# LARS – leucyl-tRNA synthetase, Homo sapiens

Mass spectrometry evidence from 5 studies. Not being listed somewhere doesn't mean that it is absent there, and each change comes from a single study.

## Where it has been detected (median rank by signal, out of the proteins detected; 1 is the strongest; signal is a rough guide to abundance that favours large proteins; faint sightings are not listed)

NALM-6 cells — #180 of 8100 (1 study)
brain microvascular endothelial cells — #390 of 4400 (2 studies, 370 to 400)
ReN-derived astrocytes — #700 of 2300 (1 study)

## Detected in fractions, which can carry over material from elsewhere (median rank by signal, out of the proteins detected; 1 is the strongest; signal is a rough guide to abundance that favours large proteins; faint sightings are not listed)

brain microvascular endothelial cells, extracellular vesicles — #360 of 2900 (1 study)

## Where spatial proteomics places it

cytosol — NCI-H2009 cells, NCI-H727 cells